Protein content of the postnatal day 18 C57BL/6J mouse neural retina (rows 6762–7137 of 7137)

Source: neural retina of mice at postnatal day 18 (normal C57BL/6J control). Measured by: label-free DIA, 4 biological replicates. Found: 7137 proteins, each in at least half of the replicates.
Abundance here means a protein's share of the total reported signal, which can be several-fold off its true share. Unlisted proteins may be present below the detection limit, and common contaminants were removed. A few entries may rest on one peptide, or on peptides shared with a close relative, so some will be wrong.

Slc7a4 (Cationic amino acid transporter 4): 1.4 ppm, seen in 2 of 4; Prrt4 (Proline-rich transmembrane protein 4): 1.4 ppm, seen in 3 of 4; Chst2 (Carbohydrate sulfotransferase 2): 1.4 ppm, seen in 3 of 4; Map6d1 (MAP6 domain-containing protein 1): 1.4 ppm; Kcnj6 (G protein-activated inward rectifier potassium channel 2): 1.4 ppm, seen in 2 of 4; Oxnad1 (Oxidoreductase NAD-binding domain-containing protein 1): 1.4 ppm, seen in 3 of 4; Lrfn1 (Leucine-rich repeat and fibronectin type III domain-containing protein 1): 1.4 ppm; Dgkz (Diacylglycerol kinase zeta): 1.4 ppm; Fcho1 (F-BAR domain only protein 1): 1.3 ppm, seen in 3 of 4; Gemin2 (Gem-associated protein 2): 1.3 ppm.
Ccdc85a (Coiled-coil domain-containing protein 85A): 1.3 ppm; Mfsd14a (Hippocampus abundant transcript 1 protein): 1.3 ppm, seen in 3 of 4; Hcn2 (Potassium/sodium hyperpolarization-activated cyclic nucleotide-gated channel 2): 1.3 ppm, seen in 3 of 4; Tgfb1i1 (Transforming growth factor beta-1-induced transcript 1 protein): 1.3 ppm, seen in 3 of 4; Enpp2 (Autotaxin): 1.3 ppm; Zbtb20 (Zinc finger and BTB domain-containing protein 20): 1.3 ppm; Sytl5 (Synaptotagmin-like protein 5): 1.3 ppm; Slc20a2 (Sodium-dependent phosphate transporter 2): 1.3 ppm; Pdlim7 (PDZ and LIM domain protein 7): 1.3 ppm, seen in 2 of 4; Mb21d2 (Nucleotidyltransferase MB21D2): 1.3 ppm.
Ankrd13d (Ankyrin repeat domain-containing protein 13D): 1.3 ppm; Epc1 (Enhancer of polycomb homolog 1): 1.3 ppm, seen in 2 of 4; Ppp2r2c (Serine/threonine-protein phosphatase 2A 55 kDa regulatory subunit B gamma isoform): 1.3 ppm, seen in 2 of 4; Ift46 (Intraflagellar transport protein 46 homolog): 1.3 ppm, seen in 2 of 4; Irs1 (Insulin receptor substrate 1): 1.3 ppm, seen in 2 of 4; Bid (BH3-interacting domain death agonist): 1.3 ppm; Dync2h1 (Cytoplasmic dynein 2 heavy chain 1): 1.3 ppm, seen in 3 of 4; Utp18 (U3 small nucleolar RNA-associated protein 18 homolog): 1.3 ppm, seen in 3 of 4; Prkab2 (5'-AMP-activated protein kinase subunit beta-2): 1.3 ppm; Tbkbp1 (TANK-binding kinase 1-binding protein 1): 1.3 ppm, seen in 2 of 4.
Cgrrf1 (Cell growth regulator with RING finger domain protein 1): 1.3 ppm; Ptprn (Receptor-type tyrosine-protein phosphatase-like N): 1.3 ppm; Polr3e (DNA-directed RNA polymerase III subunit RPC5): 1.3 ppm, seen in 2 of 4; Ing2 (Inhibitor of growth protein 2): 1.3 ppm, seen in 3 of 4; Nedd1 (Protein NEDD1): 1.3 ppm, seen in 3 of 4; Kank2 (KN motif and ankyrin repeat domain-containing protein 2): 1.3 ppm; Ankrd40 (Ankyrin repeat domain-containing protein 40): 1.3 ppm, seen in 2 of 4; Dner (Delta and Notch-like epidermal growth factor-related receptor): 1.3 ppm; Prkch (Protein kinase C eta type): 1.3 ppm; Myo10 (Unconventional myosin-X): 1.3 ppm.
Fbxl17 (F-box/LRR-repeat protein 17): 1.3 ppm; Lrrn1 (Leucine-rich repeat neuronal protein 1): 1.3 ppm; Scmh1 (Polycomb protein SCMH1): 1.3 ppm; Sp1 (Transcription factor Sp1): 1.3 ppm, seen in 3 of 4; Pigv (GPI alpha-1,6-mannosyltransferase 2): 1.3 ppm, seen in 3 of 4; Sdccag8 (Serologically defined colon cancer antigen 8 homolog): 1.3 ppm, seen in 3 of 4; Elovl6 (Very long chain fatty acid elongase 6): 1.3 ppm; Mrps10 (Small ribosomal subunit protein uS10m): 1.3 ppm, seen in 2 of 4; Ncan (Neurocan core protein): 1.3 ppm; Tmem132e (Transmembrane protein 132E): 1.3 ppm.
Bad (Bcl2-associated agonist of cell death): 1.3 ppm; Lcor (Ligand-dependent corepressor): 1.3 ppm; Slc35a1 (CMP-sialic acid transporter): 1.3 ppm; Bend7 (BEN domain-containing protein 7): 1.3 ppm, seen in 3 of 4; Gabarap (Gamma-aminobutyric acid receptor-associated protein): 1.3 ppm, seen in 3 of 4; Dixdc1 (Dixin): 1.3 ppm, seen in 2 of 4; Grid2 (Glutamate receptor ionotropic, delta-2): 1.3 ppm, seen in 2 of 4; Rnf8 (E3 ubiquitin-protein ligase RNF8): 1.3 ppm; Cdk5r2 (Cyclin-dependent kinase 5 activator 2): 1.3 ppm, seen in 2 of 4; Fcgrt (IgG receptor FcRn large subunit p51): 1.3 ppm, seen in 3 of 4.
Myd88 (Myeloid differentiation primary response protein MyD88): 1.2 ppm; Tmem106b (Transmembrane protein 106B): 1.2 ppm; Ggnbp2 (Gametogenetin-binding protein 2): 1.2 ppm; Heatr5a (HEAT repeat-containing protein 5A): 1.2 ppm; Ptprm (Receptor-type tyrosine-protein phosphatase mu): 1.2 ppm; Lrrc75a (Leucine-rich repeat-containing protein 75A): 1.2 ppm; Mrpl13 (Large ribosomal subunit protein uL13m): 1.2 ppm; Dis3l (DIS3-like exonuclease 1): 1.2 ppm, seen in 2 of 4; Pole3 (DNA polymerase epsilon subunit 3): 1.2 ppm; Nalcn (Sodium leak channel NALCN): 1.2 ppm.
Tbx2 (T-box transcription factor TBX2): 1.2 ppm; Lrrc46 (Leucine-rich repeat-containing protein 46): 1.2 ppm; Riok2 (Serine/threonine-protein kinase RIO2): 1.2 ppm, seen in 2 of 4; Actr8 (Actin-related protein 8): 1.2 ppm; Batf2 (Basic leucine zipper transcriptional factor ATF-like 2): 1.2 ppm; Cpne7 (Copine-7): 1.2 ppm, seen in 3 of 4; Ormdl2 (ORM1-like protein 2): 1.2 ppm, seen in 2 of 4; B3galt2 (Beta-1,3-galactosyltransferase 2): 1.2 ppm, seen in 3 of 4; Mblac1 (Metallo-beta-lactamase domain-containing protein 1): 1.2 ppm, seen in 2 of 4; Ppp1r3a (Protein phosphatase 1 regulatory subunit 3A): 1.2 ppm.
Bsnd (Barttin): 1.2 ppm; St3gal1 (CMP-N-acetylneuraminate-beta-galactosamide-alpha-2,3-sialyltransferase 1): 1.2 ppm; Rhbdl3 (Rhomboid-related protein 3): 1.2 ppm, seen in 2 of 4; Prex1 (Phosphatidylinositol 3,4,5-trisphosphate-dependent Rac exchanger 1 protein): 1.2 ppm; Nherf2 (Na(+)/H(+) exchange regulatory cofactor NHE-RF2): 1.2 ppm, seen in 2 of 4; Lztr1 (Leucine-zipper-like transcriptional regulator 1): 1.2 ppm, seen in 2 of 4; Frmd4b (FERM domain-containing protein 4B): 1.2 ppm; Pyroxd2 (Pyridine nucleotide-disulfide oxidoreductase domain-containing protein 2): 1.2 ppm; Adprm (Manganese-dependent ADP-ribose/CDP-alcohol diphosphatase): 1.2 ppm, seen in 3 of 4; Ubl3 (Ubiquitin-like protein 3): 1.2 ppm, seen in 2 of 4.
Snx13 (Sorting nexin-13): 1.2 ppm, seen in 3 of 4; Mllt3 (Protein AF-9): 1.2 ppm; Ndel1 (Nuclear distribution protein nudE-like 1): 1.2 ppm, seen in 2 of 4; Pecr (Peroxisomal trans-2-enoyl-CoA reductase): 1.2 ppm; Nsun4 (5-cytosine rRNA methyltransferase NSUN4): 1.2 ppm; Prelp (Prolargin): 1.2 ppm, seen in 3 of 4; Slc26a2 (Sulfate transporter): 1.2 ppm; Kcnj9 (G protein-activated inward rectifier potassium channel 3): 1.2 ppm; Vps54 (Vacuolar protein sorting-associated protein 54): 1.2 ppm; P2rx4 (P2X purinoceptor 4): 1.2 ppm.
Lgi3 (Leucine-rich repeat LGI family member 3): 1.2 ppm; Ildr2 (Immunoglobulin-like domain-containing receptor 2): 1.2 ppm, seen in 2 of 4; Ibtk (Inhibitor of Bruton tyrosine kinase): 1.2 ppm; Nprl3 (GATOR1 complex protein NPRL3): 1.2 ppm; Cr1l (Complement component receptor 1-like protein): 1.2 ppm; Ccdc71 (Coiled-coil domain-containing protein 71): 1.2 ppm, seen in 3 of 4; Cda (Cytidine deaminase): 1.2 ppm, seen in 2 of 4; Dop1b (Protein DOP1B): 1.2 ppm; Syt10 (Synaptotagmin-10): 1.2 ppm, seen in 3 of 4; Wdcp (WD repeat and coiled-coil-containing protein): 1.2 ppm.
Nsun7 (Putative methyltransferase NSUN7): 1.2 ppm; Tradd (Tumor necrosis factor receptor type 1-associated DEATH domain protein): 1.2 ppm, seen in 3 of 4; Sptlc1 (Serine palmitoyltransferase 1): 1.1 ppm, seen in 3 of 4; Slc26a6 (Solute carrier family 26 member 6): 1.1 ppm, seen in 2 of 4; Lig1 (DNA ligase 1): 1.1 ppm, seen in 3 of 4; Ppm1j (Protein phosphatase 1J): 1.1 ppm; Alkbh4 (Alpha-ketoglutarate-dependent dioxygenase alkB homolog 4): 1.1 ppm; Arhgap33 (Rho GTPase-activating protein 33): 1.1 ppm; Plxdc2 (Plexin domain-containing protein 2): 1.1 ppm; Tmtc2 (Protein O-mannosyl-transferase TMTC2): 1.1 ppm, seen in 2 of 4.
Trmt44 (Probable tRNA (uracil-O(2)-)-methyltransferase): 1.1 ppm; Mtmr10 (Myotubularin-related protein 10): 1.1 ppm, seen in 2 of 4; Sp2 (Transcription factor Sp2): 1.1 ppm; Rsrp1 (Arginine/serine-rich protein 1): 1.1 ppm; Tmem47 (Transmembrane protein 47): 1.1 ppm, seen in 3 of 4; Plxna3 (Plexin-A3): 1.1 ppm; Senp2 (Sentrin-specific protease 2): 1.1 ppm; Fam117b (Protein FAM117B): 1.1 ppm; Jmjd1c (Probable JmjC domain-containing histone demethylation protein 2C): 1.1 ppm, seen in 2 of 4; Zfp292 (Zinc finger protein 292): 1.1 ppm, seen in 2 of 4.
Il12rb1 (Interleukin-12 receptor subunit beta-1): 1.1 ppm, seen in 2 of 4; Usp22 (Ubiquitin carboxyl-terminal hydrolase 22): 1.1 ppm; Q9QXA1: 1.1 ppm; Nepro (Nucleolus and neural progenitor protein): 1.1 ppm, seen in 3 of 4; Arid3b (AT-rich interactive domain-containing protein 3B): 1.1 ppm; Gem (GTP-binding protein GEM): 1.1 ppm; Fkbpl (FK506-binding protein-like): 1.1 ppm, seen in 2 of 4; Rfx5 (DNA-binding protein Rfx5): 1.1 ppm, seen in 2 of 4; Fbxo6 (F-box only protein 6): 1.1 ppm; Fmod (Fibromodulin): 1.1 ppm.
Thumpd2 (U6 snRNA (guanine-N(2))-methyltransferase THUMPD2): 1.1 ppm, seen in 3 of 4; Btn2a2 (Butyrophilin subfamily 2 member A2): 1.1 ppm, seen in 2 of 4; Myo1e (Unconventional myosin-Ie): 1.1 ppm, seen in 3 of 4; Znf329 (Zinc finger protein 329): 1.1 ppm; Cebpg (CCAAT/enhancer-binding protein gamma): 1.1 ppm, seen in 3 of 4; Rxra (Retinoic acid receptor RXR-alpha): 1.1 ppm; Gstm2 (Glutathione S-transferase Mu 2): 1.1 ppm, seen in 3 of 4; Apba2 (Amyloid-beta A4 precursor protein-binding family A member 2): 1.1 ppm; Nptx2 (Neuronal pentraxin-2): 1.1 ppm; Slc25a29 (Mitochondrial basic amino acids transporter): 1.1 ppm, seen in 2 of 4.
Yrdc (Threonylcarbamoyl-AMP synthase): 1.1 ppm; Tspoap1 (Peripheral-type benzodiazepine receptor-associated protein 1): 1.1 ppm; Tcf12 (Transcription factor 12): 1.1 ppm; Abhd11 (sn-1-specific diacylglycerol lipase ABHD11): 1.1 ppm; Fez2 (Fasciculation and elongation protein zeta-2): 1.1 ppm; Trerf1 (Transcriptional-regulating factor 1): 1.1 ppm, seen in 3 of 4; Cdk12 (Cyclin-dependent kinase 12): 1.1 ppm; Atat1 (Alpha-tubulin N-acetyltransferase 1): 1.1 ppm, seen in 2 of 4; Ankrd44 (Serine/threonine-protein phosphatase 6 regulatory ankyrin repeat subunit B): 1.1 ppm, seen in 3 of 4; Bbln (Bublin coiled-coil protein): 1.1 ppm, seen in 2 of 4.
Kcnab1 (Voltage-gated potassium channel subunit beta-1): 1 ppm, seen in 2 of 4; Pls1 (Plastin-1): 1 ppm; Rfc5 (Replication factor C subunit 5): 1 ppm; Cop1 (E3 ubiquitin-protein ligase COP1): 1 ppm; Pex26 (Peroxisome assembly protein 26): 1 ppm; Fndc3a (Fibronectin type-III domain-containing protein 3A): 1 ppm, seen in 2 of 4; Kiaa2013 (Uncharacterized protein KIAA2013): 1 ppm; Mars2 (Methionine--tRNA ligase, mitochondrial): 1 ppm, seen in 2 of 4; Zfand6 (AN1-type zinc finger protein 6): 1 ppm; Pan2 (PAN2-PAN3 deadenylation complex catalytic subunit Pan2): 1 ppm.
Tbc1d20 (TBC1 domain family member 20): 1 ppm; Sipa1l2 (Signal-induced proliferation-associated 1-like protein 2): 1 ppm; Rimklb (Beta-citrylglutamate synthase B): 1 ppm; Dgcr2 (Integral membrane protein DGCR2/IDD): 1 ppm, seen in 2 of 4; Ndufaf6 (NADH dehydrogenase (ubiquinone) complex I, assembly factor 6): 1 ppm, seen in 3 of 4; Kcnb2 (Potassium voltage-gated channel subfamily B member 2): 1 ppm; Zscan21 (Zinc finger and SCAN domain-containing protein 21): 1 ppm, seen in 2 of 4; Stk16 (Serine/threonine-protein kinase 16): 1 ppm; Pex13 (Peroxisomal membrane protein PEX13): 1 ppm; Gpn2 (GPN-loop GTPase 2): 0.99 ppm, seen in 2 of 4.
Rgl2 (Ral guanine nucleotide dissociation stimulator-like 2): 0.99 ppm; Ybx2 (Y-box-binding protein 2): 0.99 ppm; Riox2 (Ribosomal oxygenase 2): 0.98 ppm, seen in 2 of 4; Eln (Elastin): 0.98 ppm, seen in 3 of 4; Fam219a (Protein FAM219A): 0.98 ppm; Bmpr1a (Bone morphogenetic protein receptor type-1A): 0.97 ppm, seen in 3 of 4; Qsox1 (Sulfhydryl oxidase 1): 0.97 ppm; Msmo1 (Methylsterol monooxygenase 1): 0.97 ppm, seen in 2 of 4; Ston2 (Stonin-2): 0.96 ppm; Micu2 (Calcium uptake protein 2, mitochondrial): 0.96 ppm, seen in 2 of 4.
Large1 (Xylosyl- and glucuronyltransferase LARGE1): 0.96 ppm; Dapk3 (Death-associated protein kinase 3): 0.96 ppm, seen in 3 of 4; Trpc4ap (Short transient receptor potential channel 4-associated protein): 0.95 ppm; Neurl4 (Neuralized-like protein 4): 0.95 ppm, seen in 2 of 4; Sh3bp1 (SH3 domain-binding protein 1): 0.95 ppm; Slc31a1 (High affinity copper uptake protein 1): 0.95 ppm; Sesn1 (Sestrin-1): 0.95 ppm, seen in 2 of 4; Rbm18 (Probable RNA-binding protein 18): 0.95 ppm, seen in 3 of 4; Gprc5b (G-protein coupled receptor family C group 5 member B): 0.93 ppm, seen in 2 of 4; Ttc4 (Tetratricopeptide repeat protein 4): 0.92 ppm, seen in 3 of 4.
Jade1 (Protein Jade-1): 0.92 ppm; S100a8 (Protein S100-A8): 0.92 ppm, seen in 2 of 4; Stx2 (Syntaxin-2): 0.91 ppm, seen in 2 of 4; Bhlhe23 (Class E basic helix-loop-helix protein 23): 0.91 ppm, seen in 2 of 4; C9orf72 (Guanine nucleotide exchange factor C9orf72 homolog): 0.91 ppm; Rgn (Regucalcin): 0.9 ppm, seen in 2 of 4; Disp3 (Protein dispatched homolog 3): 0.9 ppm; Islr2 (Immunoglobulin superfamily containing leucine-rich repeat protein 2): 0.9 ppm; Znf622 (Cytoplasmic 60S subunit biogenesis factor ZNF622): 0.89 ppm; Slc2a8 (Solute carrier family 2, facilitated glucose transporter member 8): 0.89 ppm, seen in 3 of 4.
Tmem175 (Endosomal/lysosomal proton channel TMEM175): 0.89 ppm, seen in 2 of 4; Mphosph10 (U3 small nucleolar ribonucleoprotein protein MPP10): 0.89 ppm, seen in 2 of 4; Znf106 (Zinc finger protein 106): 0.88 ppm; Reps2 (RalBP1-associated Eps domain-containing protein 2): 0.88 ppm; Poll (DNA polymerase lambda): 0.88 ppm; Ss18l1 (Calcium-responsive transactivator): 0.87 ppm, seen in 3 of 4; Znf276 (Zinc finger protein 276): 0.87 ppm; Usp13 (Ubiquitin carboxyl-terminal hydrolase 13): 0.86 ppm, seen in 3 of 4; Usp40 (Ubiquitin carboxyl-terminal hydrolase 40): 0.86 ppm; Tmbim6 (Bax inhibitor 1): 0.86 ppm, seen in 2 of 4.
Hrg (Histidine-rich glycoprotein): 0.86 ppm, seen in 2 of 4; Pex7 (Peroxisomal targeting signal 2 receptor): 0.86 ppm; Pwwp3a (PWWP domain-containing DNA repair factor 3A): 0.86 ppm, seen in 2 of 4; Atp13a2 (Polyamine-transporting ATPase 13A2): 0.85 ppm, seen in 3 of 4; Gja1 (Gap junction alpha-1 protein): 0.85 ppm, seen in 3 of 4; Ndfip2 (NEDD4 family-interacting protein 2): 0.84 ppm, seen in 2 of 4; Dennd6b (Protein DENND6B): 0.84 ppm; Eif2ak3 (Eukaryotic translation initiation factor 2-alpha kinase 3): 0.84 ppm; Slitrk6 (SLIT and NTRK-like protein 6): 0.84 ppm, seen in 3 of 4; Col6a2 (Collagen alpha-2(VI) chain): 0.83 ppm, seen in 2 of 4.
Gtpbp8 (GTP-binding protein 8): 0.83 ppm; Bicdl1 (BICD family-like cargo adapter 1): 0.82 ppm; Ddx31 (ATP-dependent DNA helicase DDX31): 0.82 ppm; Papss2 (Bifunctional 3'-phosphoadenosine 5'-phosphosulfate synthase 2): 0.82 ppm, seen in 2 of 4; Mthfr (Methylenetetrahydrofolate reductase (NADPH)): 0.82 ppm; Plcxd2 (PI-PLC X domain-containing protein 2): 0.82 ppm; Kbtbd3 (Kelch repeat and BTB domain-containing protein 3): 0.82 ppm, seen in 2 of 4; Mtrf1l (Peptide chain release factor 1-like, mitochondrial): 0.82 ppm; Gpr152 (Probable G-protein coupled receptor 152): 0.81 ppm; Tmem169 (Transmembrane protein 169): 0.81 ppm, seen in 2 of 4.
Pwp1 (Periodic tryptophan protein 1 homolog): 0.81 ppm; Kndc1 (Kinase non-catalytic C-lobe domain-containing protein 1): 0.8 ppm, seen in 3 of 4; Cep76 (Centrosomal protein of 76 kDa): 0.8 ppm; Etnppl (Ethanolamine-phosphate phospho-lyase): 0.8 ppm, seen in 2 of 4; Rab11fip4 (Rab11 family-interacting protein 4): 0.79 ppm, seen in 3 of 4; Serpina3k (Serine protease inhibitor A3K): 0.79 ppm, seen in 2 of 4; Mtus2 (Microtubule-associated tumor suppressor candidate 2 homolog): 0.79 ppm, seen in 2 of 4; Acd (Adrenocortical dysplasia protein): 0.78 ppm; Ptprc (Receptor-type tyrosine-protein phosphatase C): 0.78 ppm; Mgat1 (Alpha-1,3-mannosyl-glycoprotein 2-beta-N-acetylglucosaminyltransferase): 0.78 ppm, seen in 2 of 4.
Vsx1 (Visual system homeobox 1): 0.78 ppm; Fbxo30 (F-box only protein 30): 0.77 ppm; Slc31a2 (Protein SLC31A2): 0.77 ppm, seen in 2 of 4; Adat3 (Probable inactive tRNA-specific adenosine deaminase-like protein 3): 0.76 ppm, seen in 3 of 4; Cacna1h (Voltage-dependent T-type calcium channel subunit alpha-1H): 0.76 ppm, seen in 3 of 4; Tubgcp5 (Gamma-tubulin complex component 5): 0.76 ppm; Tspan14 (Tetraspanin-14): 0.76 ppm; Cars2 (Probable cysteine--tRNA ligase, mitochondrial): 0.76 ppm; Prdm13 (PR domain zinc finger protein 13): 0.76 ppm, seen in 2 of 4; Rab31 (Ras-related protein Rab-31): 0.76 ppm.
Slc4a1 (Band 3 anion transport protein): 0.76 ppm, seen in 2 of 4; Klhl29 (Kelch-like protein 29): 0.76 ppm, seen in 3 of 4; Trim56 (E3 ubiquitin-protein ligase TRIM56): 0.75 ppm, seen in 2 of 4; Sptlc2 (Serine palmitoyltransferase 2): 0.75 ppm, seen in 2 of 4; Fstl5 (Follistatin-related protein 5): 0.75 ppm; Tnks (Poly [ADP-ribose] polymerase tankyrase-1): 0.74 ppm; Idua (Alpha-L-iduronidase): 0.74 ppm; Smc4 (Structural maintenance of chromosomes protein 4): 0.73 ppm, seen in 2 of 4; Gramd1a (Protein Aster-A): 0.73 ppm; Slx4 (Structure-specific endonuclease subunit SLX4): 0.73 ppm, seen in 2 of 4.
St3gal3 (CMP-N-acetylneuraminate-beta-1,4-galactoside alpha-2,3-sialyltransferase): 0.73 ppm; Fuca1 (Tissue alpha-L-fucosidase): 0.73 ppm; Dnlz (DNL-type zinc finger protein): 0.72 ppm; Ago4 (Protein argonaute-4): 0.72 ppm, seen in 2 of 4; Inpp5e (Phosphatidylinositol polyphosphate 5-phosphatase type IV): 0.72 ppm; Commd7 (COMM domain-containing protein 7): 0.71 ppm, seen in 2 of 4; Lrp1b (Low-density lipoprotein receptor-related protein 1B): 0.71 ppm, seen in 2 of 4; Dlc1 (Rho GTPase-activating protein 7): 0.71 ppm, seen in 2 of 4; Utp3 (Something about silencing protein 10): 0.7 ppm, seen in 3 of 4; Scn1a (Sodium channel protein type 1 subunit alpha): 0.69 ppm, seen in 2 of 4.
Znf770 (Zinc finger protein 770): 0.68 ppm; Snx18 (Sorting nexin-18): 0.68 ppm, seen in 2 of 4; Alg8 (Dolichyl pyrophosphate Glc1Man9GlcNAc2 alpha-1,3-glucosyltransferase): 0.68 ppm, seen in 2 of 4; Arhgef6 (Rho guanine nucleotide exchange factor 6): 0.66 ppm, seen in 2 of 4; Ccnd3 (G1/S-specific cyclin-D3): 0.65 ppm; Rab38 (Ras-related protein Rab-38): 0.65 ppm, seen in 2 of 4; Nol10 (Nucleolar protein 10): 0.64 ppm; Rps6kc1 (Ribosomal protein S6 kinase delta-1): 0.64 ppm, seen in 2 of 4; Bola3 (BolA-like protein 3): 0.63 ppm, seen in 2 of 4; Styx (Serine/threonine/tyrosine-interacting protein): 0.63 ppm, seen in 2 of 4.
Pde10a (cAMP and cAMP-inhibited cGMP 3',5'-cyclic phosphodiesterase 10A): 0.62 ppm, seen in 3 of 4; Fuca2 (Plasma alpha-L-fucosidase): 0.62 ppm, seen in 2 of 4; Klhl42 (Kelch-like protein 42): 0.62 ppm, seen in 2 of 4; Tmco3 (Transmembrane and coiled-coil domain-containing protein 3): 0.61 ppm; Tsen54 (tRNA-splicing endonuclease subunit Sen54): 0.6 ppm, seen in 2 of 4; Depdc5 (GATOR1 complex protein DEPDC5): 0.6 ppm; Rnf168 (E3 ubiquitin-protein ligase RNF168): 0.6 ppm; Tspan33 (Tetraspanin-33): 0.6 ppm, seen in 2 of 4; Znf703 (Zinc finger protein 703): 0.59 ppm; Rhoj (Rho-related GTP-binding protein RhoJ): 0.59 ppm, seen in 3 of 4.
Glb1l (Beta-galactosidase-1-like protein): 0.58 ppm; Nop14 (Nucleolar protein 14): 0.57 ppm, seen in 2 of 4; Itih4 (Inter alpha-trypsin inhibitor, heavy chain 4): 0.56 ppm, seen in 2 of 4; Pml (Protein PML): 0.56 ppm, seen in 2 of 4; Ifit3 (Interferon-induced protein with tetratricopeptide repeats 3): 0.55 ppm, seen in 2 of 4; Grk3 (G protein-coupled receptor kinase 3): 0.54 ppm; Dalrd3 (DALR anticodon-binding domain-containing protein 3): 0.54 ppm, seen in 2 of 4; Chka (Choline kinase alpha): 0.54 ppm, seen in 2 of 4; Haus4 (HAUS augmin-like complex subunit 4): 0.54 ppm, seen in 2 of 4; Lin54 (Protein lin-54 homolog): 0.54 ppm.
Brinp1 (BMP/retinoic acid-inducible neural-specific protein 1): 0.53 ppm; Ankrd33 (Photoreceptor ankyrin repeat protein): 0.53 ppm; Nptxr (Neuronal pentraxin receptor): 0.53 ppm; Klhl15 (Kelch-like protein 15): 0.52 ppm, seen in 2 of 4; Ubn1 (Ubinuclein-1): 0.52 ppm; Cfh (Complement factor H): 0.51 ppm; Ammecr1l (AMMECR1-like protein): 0.51 ppm, seen in 3 of 4; Krit1 (Krev interaction trapped protein 1): 0.5 ppm, seen in 2 of 4; Cep57 (Centrosomal protein of 57 kDa): 0.5 ppm, seen in 2 of 4; Repin1 (DNA-binding protein REPIN1): 0.5 ppm, seen in 2 of 4.
Arhgap42 (Rho GTPase-activating protein 42): 0.5 ppm, seen in 2 of 4; Pakap (PALM2-AKAP2 fusion protein): 0.5 ppm; Knop1 (Lysine-rich nucleolar protein 1): 0.49 ppm, seen in 3 of 4; Erf (ETS domain-containing transcription factor ERF): 0.49 ppm, seen in 3 of 4; Tmem178a (Transmembrane protein 178A): 0.49 ppm, seen in 3 of 4; Cep20 (Centrosomal protein 20): 0.49 ppm, seen in 2 of 4; Sh3bp4 (SH3 domain-binding protein 4): 0.49 ppm, seen in 2 of 4; Speg (Striated muscle-specific serine/threonine-protein kinase): 0.48 ppm; Tnrc6a (Trinucleotide repeat-containing gene 6A protein): 0.48 ppm, seen in 2 of 4; Clvs2 (Clavesin-2): 0.47 ppm.
Aasdh (Beta-alanine-activating enzyme): 0.47 ppm, seen in 3 of 4; Igsf9 (Protein turtle homolog A): 0.47 ppm; Trabd (TraB domain-containing protein): 0.47 ppm, seen in 2 of 4; Etv3 (ETS translocation variant 3): 0.46 ppm, seen in 2 of 4; Map2k5 (Dual specificity mitogen-activated protein kinase kinase 5): 0.46 ppm; Tmem267 (Transmembrane protein 267): 0.46 ppm, seen in 2 of 4; Dtx3l (E3 ubiquitin-protein ligase DTX3L): 0.46 ppm, seen in 2 of 4; Diaph2 (Protein diaphanous homolog 2): 0.45 ppm, seen in 2 of 4; Cdan1 (Codanin-1): 0.45 ppm; Peak1 (Inactive tyrosine-protein kinase PEAK1): 0.45 ppm, seen in 3 of 4.
Usp2 (Ubiquitin carboxyl-terminal hydrolase 2): 0.44 ppm, seen in 2 of 4; Nsmaf (Protein FAN): 0.44 ppm; Dlec1 (Deleted in lung and esophageal cancer protein 1 homolog): 0.43 ppm, seen in 2 of 4; Ankrd13b (Ankyrin repeat domain-containing protein 13B): 0.43 ppm; Cables1 (CDK5 and ABL1 enzyme substrate 1): 0.43 ppm, seen in 3 of 4; Cdc42bpg (Serine/threonine-protein kinase MRCK gamma): 0.43 ppm, seen in 2 of 4; Cep78 (Centrosomal protein of 78 kDa): 0.43 ppm, seen in 2 of 4; Dusp7 (Dual specificity protein phosphatase 7): 0.43 ppm, seen in 3 of 4; Ndor1 (NADPH-dependent diflavin oxidoreductase 1): 0.42 ppm, seen in 2 of 4; Nopchap1 (NOP protein chaperone 1): 0.4 ppm, seen in 2 of 4.
Haus5 (HAUS augmin-like complex subunit 5): 0.4 ppm, seen in 2 of 4; Plce1 (1-phosphatidylinositol 4,5-bisphosphate phosphodiesterase epsilon-1): 0.4 ppm; Hmcn2 (Hemicentin-2): 0.38 ppm, seen in 2 of 4; Cacna1d (Voltage-dependent L-type calcium channel subunit alpha-1D): 0.38 ppm; Cyp27a1 (Sterol 26-hydroxylase, mitochondrial): 0.38 ppm, seen in 2 of 4; Trex1 (Three-prime repair exonuclease 1): 0.38 ppm, seen in 2 of 4; Polr2m (DNA-directed RNA polymerase II subunit GRINL1A): 0.38 ppm, seen in 2 of 4; Hacl1 (2-hydroxyacyl-CoA lyase 1): 0.37 ppm; Serpina3n (Serine protease inhibitor A3N): 0.37 ppm, seen in 2 of 4; Foxred1 (FAD-dependent oxidoreductase domain-containing protein 1): 0.35 ppm, seen in 2 of 4.
Gtpbp10 (GTP-binding protein 10): 0.35 ppm; Neurl1 (E3 ubiquitin-protein ligase NEURL1): 0.35 ppm, seen in 3 of 4; Slc33a1 (Acetyl-coenzyme A transporter 1): 0.34 ppm; Slfn5 (Schlafen family member 5): 0.33 ppm; Llph (Protein LLP homolog): 0.32 ppm, seen in 3 of 4; Lrrc61 (Leucine-rich repeat-containing protein 61): 0.31 ppm, seen in 3 of 4; P01644 (Ig kappa chain V-V region HP R16.7): 0.28 ppm, seen in 2 of 4; Lsm10 (U7 snRNA-associated Sm-like protein LSm10): 0.28 ppm, seen in 2 of 4; Dact3 (Dapper homolog 3): 0.27 ppm, seen in 2 of 4; Enpp1 (Ectonucleotide pyrophosphatase/phosphodiesterase family member 1): 0.25 ppm, seen in 2 of 4.
Sulf1 (Extracellular sulfatase Sulf-1): 0.23 ppm, seen in 2 of 4; Aste1 (Single-strand DNA endonuclease ASTE1): 0.19 ppm, seen in 2 of 4; Fam222b (Protein FAM222B): 0.18 ppm, seen in 2 of 4; Trim13 (E3 ubiquitin-protein ligase TRIM13): 0.15 ppm, seen in 2 of 4; Unc5c (Netrin receptor UNC5C): 0.1 ppm, seen in 2 of 4; Spag1 (Sperm-associated antigen 1): 0.094 ppm, seen in 2 of 4.